# Proteus mirabilis Peptide chain release factor 3 (prfC)

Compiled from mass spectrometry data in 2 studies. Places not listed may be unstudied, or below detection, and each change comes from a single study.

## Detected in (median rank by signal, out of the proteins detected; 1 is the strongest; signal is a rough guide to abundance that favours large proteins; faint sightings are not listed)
* cultured cells — rank 400 of 1700 (1 study)
* biofilm (Proteus mirabilis with Escherichia coli with Enterococcus faecalis) — rank 820 of 5700 (1 study)
* biofilm (Proteus mirabilis with Escherichia coli) — rank 820 of 5300 (1 study)
* biofilm (Proteus mirabilis with Enterococcus faecalis) — rank 820 of 5000 (1 study)